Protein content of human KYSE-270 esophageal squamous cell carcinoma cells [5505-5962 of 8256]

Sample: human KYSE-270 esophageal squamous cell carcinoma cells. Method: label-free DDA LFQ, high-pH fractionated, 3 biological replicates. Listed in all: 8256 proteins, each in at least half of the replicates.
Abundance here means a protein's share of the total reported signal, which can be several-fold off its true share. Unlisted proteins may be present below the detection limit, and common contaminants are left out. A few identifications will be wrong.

rank	gene	accession	abundance (ppm)	seen in
5505	JAGN1	Q8N5M9	7.2	3/3
5506	GATD1	Q8NB37	7.2	3/3
5507	ELP4	Q96EB1	7.2	3/3
5508	ZC2HC1A	Q96GY0	7.2	3/3
5509	TMEM245	Q9H330	7.2	3/3
5510	CMC4	P56277	7.2	3/3
5511	B3GNT2	Q9NY97	7.2	3/3
5512	ERICH5	Q6P6B1	7.2	3/3
5513	NOTCH3	Q9UM47	7.2	3/3
5514	ENTPD6	O75354	7.1	3/3
5515	ZNF131	P52739	7.1	3/3
5516	KAT5	Q92993	7.1	3/3
5517	CCNL2	Q96S94	7.1	3/3
5518	AJUBA	Q96IF1	7.1	3/3
5519	USP16	Q9Y5T5	7.1	3/3
5520	CLK3	P49761	7.1	3/3
5521	PTPN12	Q05209	7.1	3/3
5522	TPST2	O60704	7.1	3/3
5523	MCC	P23508	7.1	3/3
5524	KAT8	Q9H7Z6	7.1	3/3
5525	UNC13D	Q70J99	7.1	3/3
5526	DCTD	P32321	7.1	3/3
5527	PTPN14	Q15678	7.1	3/3
5528	MAPK9	P45984	7.1	3/3
5529	MICB	Q29980	7.1	3/3
5530	PRKACG	P22612	7.1	3/3
5531	CXXC1	Q9P0U4	7.1	3/3
5532	CDCA3	Q99618	7.1	3/3
5533	NECAP2	Q9NVZ3	7.1	3/3
5534	CCDC97	Q96F63	7.1	3/3
5535	UBE2J1	Q9Y385	7.1	3/3
5536	SH3GL2	Q99962	7.1	3/3
5537	HACL1	Q9UJ83	7.1	3/3
5538	COA1	Q9GZY4	7	3/3
5539	TBC1D10B	Q4KMP7	7	3/3
5540	ACOT11	Q8WXI4	7	3/3
5541	MAPK8	P45983	7	3/3
5542	DNAJC17	Q9NVM6	7	3/3
5543	PPP1R3D	O95685	7	3/3
5544	CBLL1	Q75N03	7	3/3
5545	MTF2	Q9Y483	7	3/3
5546	PTPRZ1	P23471	7	3/3
5547	TTC14	Q96N46	7	3/3
5548	RAB2B	Q8WUD1	7	3/3
5549	PRMT6	Q96LA8	7	3/3
5550	UBE2V2	Q15819	7	3/3
5551	CHKA	P35790	7	3/3
5552	INPP5K	Q9BT40	7	3/3
5553	CEP43	O95684	7	3/3
5554	TCTN3	Q6NUS6	7	3/3
5555	ERCC6	Q03468	7	3/3
5556	SMG5	Q9UPR3	7	3/3
5557	STK35	Q8TDR2	7	3/3
5558	EXTL2	Q9UBQ6	7	3/3
5559	TSSC4	Q9Y5U2	7	3/3
5560	LAMTOR4	Q0VGL1	7	3/3
5561	KAT14	Q9H8E8	7	3/3
5562	AKTIP	Q9H8T0	7	3/3
5563	ZFP64	Q9NTW7	6.9	3/3
5564	GABPB1	Q06547	6.9	3/3
5565	N4BP1	O75113	6.9	3/3
5566	TADA2A	O75478	6.9	3/3
5567	PDSS1	Q5T2R2	6.9	3/3
5568	MAML1	Q92585	6.9	3/3
5569	DCK	P27707	6.9	3/3
5570	POMGNT2	Q8NAT1	6.9	3/3
5571	SPAG7	O75391	6.9	3/3
5572	PTPN9	P43378	6.9	3/3
5573	SPAST	Q9UBP0	6.9	3/3
5574	MED11	Q9P086	6.9	3/3
5575	PAFAH1B2	P68402	6.9	3/3
5576	ICMT	O60725	6.9	3/3
5577	PNKD	Q8N490	6.9	3/3
5578	TMEM63B	Q5T3F8	6.9	3/3
5579	FIS1	Q9Y3D6	6.9	3/3
5580	HOMER3	Q9NSC5	6.9	3/3
5581	FRA10AC1	Q70Z53	6.9	3/3
5582	IFT46	Q9NQC8	6.9	3/3
5583	SLC9A6	Q92581	6.9	3/3
5584	PLEKHA2	Q9HB19	6.9	3/3
5585	PRR36	Q9H6K5	6.9	3/3
5586	GIT2	Q14161	6.9	3/3
5587	PATZ1	Q9HBE1	6.9	3/3
5588	CTDP1	Q9Y5B0	6.8	3/3
5589	USP30	Q70CQ3	6.8	3/3
5590	BARD1	Q99728	6.8	3/3
5591	OTULIN	Q96BN8	6.8	3/3
5592	INTS15	Q96N11	6.8	3/3
5593	ARL13B	Q3SXY8	6.8	3/3
5594	FOXJ3	Q9UPW0	6.8	3/3
5595	CHMP1A	Q9HD42	6.8	3/3
5596	SLC19A1	P41440	6.8	3/3
5597	CDK5RAP2	Q96SN8	6.8	3/3
5598	ALPP	P05187	6.8	3/3
5599	EFR3B	Q9Y2G0	6.8	3/3
5600	ING3	Q9NXR8	6.8	3/3
5601	RGS19	P49795	6.8	3/3
5602	DERPC	P0CG12	6.8	3/3
5603	ST7	Q9NRC1	6.8	3/3
5604	DNAJB2	P25686	6.8	3/3
5605	IGSF1	Q8N6C5	6.8	3/3
5606	CYTH1	Q15438	6.8	3/3
5607	DUSP23	Q9BVJ7	6.8	3/3
5608	RAB4B	P61018	6.8	3/3
5609	PRMT9	Q6P2P2	6.8	3/3
5610	ZNF579	Q8NAF0	6.8	3/3
5611	RBBP8	Q99708	6.8	3/3
5612	PUS7L	Q9H0K6	6.7	3/3
5613	ARMH3	Q5T2E6	6.7	3/3
5614	SUMF1	Q8NBK3	6.7	3/3
5615	HASPIN	Q8TF76	6.7	3/3
5616	TDRD7	Q8NHU6	6.7	3/3
5617	KIF5A	Q12840	6.7	3/3
5618	C11orf68	Q9H3H3	6.7	3/3
5619	XPA	P23025	6.7	3/3
5620	NDN	Q99608	6.7	3/3
5621	INO80C	Q6PI98	6.7	3/3
5622	GRK2	P25098	6.7	3/3
5623	MTMR6	Q9Y217	6.7	3/3
5624	PEF1	Q9UBV8	6.7	3/3
5625	RTN4R	Q9BZR6	6.7	3/3
5626	SMC1B	Q8NDV3	6.7	3/3
5627	ZDHHC17	Q8IUH5	6.7	3/3
5628	ALKBH1	Q13686	6.7	3/3
5629	WDR83	Q9BRX9	6.7	3/3
5630	CBL	P22681	6.7	3/3
5631	SGO2	Q562F6	6.7	3/3
5632	ZFYVE21	Q9BQ24	6.7	3/3
5633	UBE2G1	P62253	6.7	3/3
5634	MICOS10	Q5TGZ0	6.7	3/3
5635	BORCS6	Q96GS4	6.7	3/3
5636	MYD88	Q99836	6.6	3/3
5637	SFXN5	Q8TD22	6.6	3/3
5638	PIGW	Q7Z7B1	6.6	3/3
5639	CYB561	P49447	6.6	3/3
5640	ESCO2	Q56NI9	6.6	3/3
5641	VPS26C	O14972	6.6	3/3
5642	CENPT	Q96BT3	6.6	3/3
5643	FHIP2B	Q86V87	6.6	3/3
5644	GCNT1	Q02742	6.6	3/3
5645	RIPK4	P57078	6.6	3/3
5646	POLR3D	P05423	6.6	3/3
5647	CD58	P19256	6.6	3/3
5648	DLG5	Q8TDM6	6.6	3/3
5649	AGA	P20933	6.6	3/3
5650	EI24	O14681	6.6	3/3
5651	MTPN	P58546	6.5	3/3
5652	WBP4	O75554	6.5	3/3
5653	ARSD	P51689	6.5	3/3
5654	HOXC12	P31275	6.5	3/3
5655	PDCD7	Q8N8D1	6.5	3/3
5656	RAB33B	Q9H082	6.5	3/3
5657	FOCAD	Q5VW36	6.5	3/3
5658	LRRC20	Q8TCA0	6.5	3/3
5659	GLS2	Q9UI32	6.5	3/3
5660	DPM3	Q9P2X0	6.5	3/3
5661	ERG28	Q9UKR5	6.5	3/3
5662	NUDT15	Q9NV35	6.5	3/3
5663	CTH	P32929	6.5	3/3
5664	TRPT1	Q86TN4	6.5	3/3
5665	TUT4	Q5TAX3	6.5	3/3
5666	KATNB1	Q9BVA0	6.5	3/3
5667	PDF	Q9HBH1	6.4	3/3
5668	HAUS8	Q9BT25	6.4	3/3
5669	DOHH	Q9BU89	6.4	3/3
5670	PAX6	P26367	6.4	3/3
5671	PSD3	Q9NYI0	6.4	3/3
5672	TSEN2	Q8NCE0	6.4	3/3
5673	PXYLP1	Q8TE99	6.4	3/3
5674	NMNAT3	Q96T66	6.4	3/3
5675	DTL	Q9NZJ0	6.4	3/3
5676	SLC6A8	P48029	6.4	3/3
5677	PGAP4	Q9BRR3	6.4	3/3
5678	TXNRD3	Q86VQ6	6.4	3/3
5679	KCTD1	Q719H9	6.4	3/3
5680	SYNGR1	O43759	6.4	3/3
5681	CNTRL	Q7Z7A1	6.4	3/3
5682	FAM83G	A6ND36	6.4	3/3
5683	PPP1R9B	Q96SB3	6.4	3/3
5684	MTIF3	Q9H2K0	6.4	3/3
5685	DGUOK	Q16854	6.4	3/3
5686	SNX8	Q9Y5X2	6.3	3/3
5687	TSPAN15	O95858	6.3	3/3
5688	TAB2	Q9NYJ8	6.3	3/3
5689	CENPH	Q9H3R5	6.3	3/3
5690	UBE2S	Q16763	6.3	3/3
5691	CHMP7	Q8WUX9	6.3	3/3
5692	PRKCQ	Q04759	6.3	3/3
5693	USP54	Q70EL1	6.3	3/3
5694	DENND2D	Q9H6A0	6.3	3/3
5695	BTN3A3	O00478	6.3	3/3
5696	N4BP2	Q86UW6	6.3	2/3
5697	CALCOCO2	Q13137	6.3	3/3
5698	HDAC6	Q9UBN7	6.3	3/3
5699	AKIRIN2	Q53H80	6.3	3/3
5700	CCNA2	P20248	6.3	3/3
5701	NAA30	Q147X3	6.3	3/3
5702	BUB1B	O60566	6.3	3/3
5703	DYM	Q7RTS9	6.3	3/3
5704	PCGF6	Q9BYE7	6.3	3/3
5705	TRAPPC1	Q9Y5R8	6.3	3/3
5706	KIAA0753	Q2KHM9	6.3	3/3
5707	TCTN2	Q96GX1	6.3	3/3
5708	ACTR6	Q9GZN1	6.2	3/3
5709	PAM	P19021	6.2	3/3
5710	SENP5	Q96HI0	6.2	3/3
5711	FKBP14	Q9NWM8	6.2	3/3
5712	MAPT	P10636	6.2	3/3
5713	FERRY3	Q9NQ89	6.2	3/3
5714	CLDN3	O15551	6.2	3/3
5715	FHL3	Q13643	6.2	3/3
5716	NAGA	P17050	6.2	3/3
5717	KLHL22	Q53GT1	6.2	3/3
5718	TUBA1C	Q9BQE3	6.2	3/3
5719	PSRC1	Q6PGN9	6.2	3/3
5720	MYO19	Q96H55	6.2	3/3
5721	PDLIM2	Q96JY6	6.2	3/3
5722	KLF16	Q9BXK1	6.2	3/3
5723	FTSJ1	Q9UET6	6.2	3/3
5724	NEK7	Q8TDX7	6.2	3/3
5725	DECR2	Q9NUI1	6.2	3/3
5726	CGGBP1	Q9UFW8	6.2	3/3
5727	HS6ST2	Q96MM7	6.1	3/3
5728	CD82	P27701	6.1	3/3
5729	GEMIN6	Q8WXD5	6.1	3/3
5730	CCNT2	O60583	6.1	3/3
5731	LHPP	Q9H008	6.1	3/3
5732	GPR180	Q86V85	6.1	3/3
5733	LYPD3	O95274	6.1	3/3
5734	BLOC1S1	P78537	6.1	3/3
5735	TMEM128	Q5BJH2	6.1	3/3
5736	LPIN1	Q14693	6.1	3/3
5737	RPS4Y2	Q8TD47	6.1	3/3
5738	NUBP1	P53384	6.1	3/3
5739	EOGT	Q5NDL2	6.1	3/3
5740	RASAL1	O95294	6.1	3/3
5741	ENDOG	Q14249	6.1	3/3
5742	ADISSP	Q9GZN8	6.1	3/3
5743	CALB2	P22676	6.1	3/3
5744	BRF1	Q92994	6.1	3/3
5745	ZKSCAN8	Q15776	6.1	3/3
5746	TRIQK	Q629K1	6.1	3/3
5747	FBXO11	Q86XK2	6.1	3/3
5748	TMEM63A	O94886	6.1	3/3
5749	ELMO1	Q92556	6	3/3
5750	SFXN2	Q96NB2	6	3/3
5751	GALM	Q96C23	6	3/3
5752	TAPT1	Q6NXT6	6	3/3
5753	RTL8C/RTL8B	A6ZKI3	6	3/3
5754	SVIP	Q8NHG7	6	3/3
5755	UGGT2	Q9NYU1	6	3/3
5756	PPP2R5A	Q15172	6	3/3
5757	ICAM5	Q9UMF0	6	3/3
5758	ARAF	P10398	6	3/3
5759	APIP	Q96GX9	6	3/3
5760	GAN	Q9H2C0	6	3/3
5761	TRIM2	Q9C040	6	3/3
5762	TIMM17A	Q99595	6	3/3
5763	RAD51AP1	Q96B01	6	3/3
5764	RERE	Q9P2R6	6	3/3
5765	CEP55	Q53EZ4	6	3/3
5766	CDC123	O75794	6	3/3
5767	RNF113A	O15541	6	3/3
5768	BABAM1	Q9NWV8	6	3/3
5769	KANSL2	Q9H9L4	6	3/3
5770	PEX10	O60683	5.9	3/3
5771	NDUFB8	O95169	5.9	3/3
5772	PACSIN1	Q9BY11	5.9	3/3
5773	TGFB1I1	O43294	5.9	3/3
5774	MSL2	Q9HCI7	5.9	3/3
5775	IQCB1	Q15051	5.9	3/3
5776	CHAC2	Q8WUX2	5.9	3/3
5777	BIRC5	O15392	5.9	3/3
5778	MAP2K7	O14733	5.9	3/3
5779	PEX1	O43933	5.9	3/3
5780	ABO	P16442	5.9	3/3
5781	DCAF16	Q9NXF7	5.9	3/3
5782	Q6ZSR9	Q6ZSR9	5.8	3/3
5783	RIPOR1	Q6ZS17	5.8	3/3
5784	EIF4G3	O43432	5.8	3/3
5785	MAN2A2	P49641	5.8	3/3
5786	TRAPPC6B	Q86SZ2	5.8	3/3
5787	ANGEL2	Q5VTE6	5.8	3/3
5788	RAB38	P57729	5.8	3/3
5789	CHEK1	O14757	5.8	3/3
5790	C1orf198	Q9H425	5.8	3/3
5791	DSE	Q9UL01	5.8	3/3
5792	YIF1B	Q5BJH7	5.8	3/3
5793	PPP1R14B	Q96C90	5.8	3/3
5794	JARID2	Q92833	5.8	3/3
5795	LYSMD3	Q7Z3D4	5.8	3/3
5796	BRCA2	P51587	5.8	3/3
5797	RAB20	Q9NX57	5.8	3/3
5798	DCAF8	Q5TAQ9	5.8	3/3
5799	YBEY	P58557	5.8	3/3
5800	SSBP4	Q9BWG4	5.8	3/3
5801	CEBPD	P49716	5.8	3/3
5802	BORCS5	Q969J3	5.8	3/3
5803	MRGBP	Q9NV56	5.8	3/3
5804	LDAF1	Q96B96	5.8	3/3
5805	CLIP2	Q9UDT6	5.7	3/3
5806	RPS6KB2	Q9UBS0	5.7	3/3
5807	RETREG2	Q8NC44	5.7	3/3
5808	MRTFB	Q9ULH7	5.7	3/3
5809	MED9	Q9NWA0	5.7	3/3
5810	PRXL2C	Q7RTV5	5.7	3/3
5811	SLC30A9	Q6PML9	5.7	3/3
5812	SLC26A4	O43511	5.7	3/3
5813	RAD51C	O43502	5.7	3/3
5814	DPY19L4	Q7Z388	5.7	3/3
5815	UGCG	Q16739	5.7	3/3
5816	LCMT1	Q9UIC8	5.7	3/3
5817	RNFT1	Q5M7Z0	5.7	3/3
5818	TCF7L2	Q9NQB0	5.7	3/3
5819	EMB	Q6PCB8	5.7	3/3
5820	INPP5A	Q14642	5.7	3/3
5821	TINAGL1	Q9GZM7	5.7	3/3
5822	HAUS3	Q68CZ6	5.7	3/3
5823	NXT1	Q9UKK6	5.7	3/3
5824	RNF220	Q5VTB9	5.7	3/3
5825	HOXB8	P17481	5.7	3/3
5826	FAS	P25445	5.7	3/3
5827	PIK3CA	P42336	5.7	3/3
5828	MCEE	Q96PE7	5.7	3/3
5829	TCF12	Q99081	5.7	3/3
5830	TXNDC11	Q6PKC3	5.7	3/3
5831	ATG4B	Q9Y4P1	5.7	3/3
5832	TATDN3	Q17R31	5.7	3/3
5833	RABGEF1	Q9UJ41	5.6	3/3
5834	EIF4ENIF1	Q9NRA8	5.6	3/3
5835	MACC1	Q6ZN28	5.6	3/3
5836	MTHFSD	Q2M296	5.6	3/3
5837	DOT1L	Q8TEK3	5.6	3/3
5838	ISCA1	Q9BUE6	5.6	3/3
5839	GRIN2A	Q12879	5.6	3/3
5840	KATNA1	O75449	5.6	3/3
5841	ZNF483	Q8TF39	5.6	3/3
5842	ANO1	Q5XXA6	5.6	3/3
5843	NSD1	Q96L73	5.6	3/3
5844	BAD	Q92934	5.6	3/3
5845	HMG20B	Q9P0W2	5.6	3/3
5846	DENND2A	Q9ULE3	5.6	2/3
5847	TRIM59	Q8IWR1	5.6	3/3
5848	ACVR1B	P36896	5.6	3/3
5849	DLGAP4	Q9Y2H0	5.6	3/3
5850	ZNF121	P58317	5.6	3/3
5851	CSPP1	Q1MSJ5	5.6	3/3
5852	RPS4Y1	P22090	5.5	3/3
5853	ZHX3	Q9H4I2	5.5	3/3
5854	SEC14L1	Q92503	5.5	3/3
5855	LRATD2	Q96KN1	5.5	2/3
5856	RPE	Q96AT9	5.5	3/3
5857	ZBED1	O96006	5.5	3/3
5858	THUMPD3	Q9BV44	5.5	3/3
5859	NUDT11/NUDT10	Q96G61	5.5	3/3
5860	EMC10	Q5UCC4	5.5	3/3
5861	CEP120	Q8N960	5.5	3/3
5862	APOBEC3C	Q9NRW3	5.5	3/3
5863	TMUB1	Q9BVT8	5.5	3/3
5864	TRIM5	Q9C035	5.5	2/3
5865	PET117	Q6UWS5	5.5	3/3
5866	PEX13	Q92968	5.5	3/3
5867	NUDT2	P50583	5.5	3/3
5868	PUSL1	Q8N0Z8	5.5	3/3
5869	MAN2C1	Q9NTJ4	5.5	3/3
5870	FARS2	O95363	5.5	3/3
5871	GTPBP8	Q8N3Z3	5.5	3/3
5872	DOLPP1	Q86YN1	5.5	3/3
5873	CASP8AP2	Q9UKL3	5.5	3/3
5874	GRAMD2B	Q96HH9	5.5	3/3
5875	ZNF516	Q92618	5.5	3/3
5876	OSBPL1A	Q9BXW6	5.5	3/3
5877	MICU2	Q8IYU8	5.4	3/3
5878	GMPR2	Q9P2T1	5.4	3/3
5879	ZFP62	Q8NB50	5.4	3/3
5880	TBC1D10A	Q9BXI6	5.4	3/3
5881	SYNRG	Q9UMZ2	5.4	3/3
5882	GAP43	P17677	5.4	3/3
5883	CLDN7	O95471	5.4	3/3
5884	ADPRH	P54922	5.4	3/3
5885	ZRANB3	Q5FWF4	5.4	3/3
5886	IDS	P22304	5.4	3/3
5887	EHBP1	Q8NDI1	5.4	3/3
5888	HPF1	Q9NWY4	5.4	3/3
5889	NME7	Q9Y5B8	5.4	3/3
5890	ZNF787	Q6DD87	5.4	3/3
5891	CA9	Q16790	5.4	3/3
5892	GPSM1	Q86YR5	5.4	3/3
5893	PSTPIP2	Q9H939	5.4	3/3
5894	MEGF8	Q7Z7M0	5.4	2/3
5895	TRIM41	Q8WV44	5.4	3/3
5896	FGFR1OP2	Q9NVK5	5.4	3/3
5897	ORMDL1	Q9P0S3	5.4	3/3
5898	NCKAP5L	Q9HCH0	5.4	3/3
5899	WDR13	Q9H1Z4	5.4	3/3
5900	PPP1R9A	Q9ULJ8	5.4	3/3
5901	ITGB3BP	Q13352	5.4	3/3
5902	MITD1	Q8WV92	5.4	3/3
5903	DHRS11	Q6UWP2	5.4	3/3
5904	VAMP5	O95183	5.4	3/3
5905	FEM1B	Q9UK73	5.3	3/3
5906	PRDM10	Q9NQV6	5.3	3/3
5907	MAP4K5	Q9Y4K4	5.3	3/3
5908	ZKSCAN1	P17029	5.3	3/3
5909	NISCH	Q9Y2I1	5.3	3/3
5910	MMGT1	Q8N4V1	5.3	3/3
5911	PIGA	P37287	5.3	3/3
5912	ASTE1	Q2TB18	5.3	3/3
5913	CASP6	P55212	5.3	3/3
5914	IFT74	Q96LB3	5.3	3/3
5915	POMP	Q9Y244	5.3	3/3
5916	RFWD3	Q6PCD5	5.3	3/3
5917	ERCC1	P07992	5.3	3/3
5918	FHIP2A	Q5W0V3	5.3	3/3
5919	GPRC5C	Q9NQ84	5.3	3/3
5920	PRR11	Q96HE9	5.3	3/3
5921	STARD7	Q9NQZ5	5.3	3/3
5922	KIRREL2	Q6UWL6	5.3	3/3
5923	PRR12	Q9ULL5	5.3	3/3
5924	HS6ST1	O60243	5.3	3/3
5925	ZCCHC9	Q8N567	5.3	3/3
5926	MOB2	Q70IA6	5.3	3/3
5927	POLR3F	Q9H1D9	5.3	3/3
5928	CCPG1	Q9ULG6	5.3	3/3
5929	GALNT18	Q6P9A2	5.3	3/3
5930	MSRB2	Q9Y3D2	5.3	3/3
5931	METTL17	Q9H7H0	5.3	3/3
5932	PANX1	Q96RD7	5.3	3/3
5933	SUPT20H	Q8NEM7	5.3	3/3
5934	PIMREG	Q9BSJ6	5.3	3/3
5935	NUB1	Q9Y5A7	5.3	3/3
5936	B4GALT3	O60512	5.3	3/3
5937	PDZD11	Q5EBL8	5.2	3/3
5938	ARHGAP8	P85298	5.2	3/3
5939	ASRGL1	Q7L266	5.2	3/3
5940	NAF1	Q96HR8	5.2	3/3
5941	FANCB	Q8NB91	5.2	3/3
5942	NAA16	Q6N069	5.2	3/3
5943	KLHL13	Q9P2N7	5.2	3/3
5944	ORC6	Q9Y5N6	5.2	3/3
5945	ZFP36L1	Q07352	5.2	3/3
5946	SLC6A17	Q9H1V8	5.2	3/3
5947	ARK2N	Q96B23	5.2	3/3
5948	YIPF1	Q9Y548	5.2	3/3
5949	ZNF428	Q96B54	5.2	3/3
5950	PPP3R1	P63098	5.2	3/3
5951	DSCAML1	Q8TD84	5.2	3/3
5952	NADSYN1	Q6IA69	5.2	3/3
5953	PARVB	Q9HBI1	5.2	3/3
5954	OPA3	Q9H6K4	5.2	3/3
5955	MT-ATP8	P03928	5.2	3/3
5956	BRAP	Q7Z569	5.2	3/3
5957	MKRN2	Q9H000	5.2	3/3
5958	ZNF574	Q6ZN55	5.2	3/3
5959	BCL7A	Q4VC05	5.1	3/3
5960	EPHA4	P54764	5.1	3/3
5961	CCNC	P24863	5.1	3/3
5962	APH1A	Q96BI3	5.1	3/3